**Iditol**

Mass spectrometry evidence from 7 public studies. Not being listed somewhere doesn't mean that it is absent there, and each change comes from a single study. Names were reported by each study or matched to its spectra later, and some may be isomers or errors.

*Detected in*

* feces (Homo sapiens)	2 studies
* blood plasma (Homo sapiens)	1 study
* pupa (Megachile rotundata)	1 study
* cortex (Mus musculus)	1 study
* hippocampus (Mus musculus)	1 study
* blood serum (Mus musculus)	1 study
* cultured cells (microbial community)	1 study

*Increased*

* melanized pupae vs red-eye pupae — whole pupae of the alfalfa leafcutting bee Megachile rotundata — 2.4x (n=20)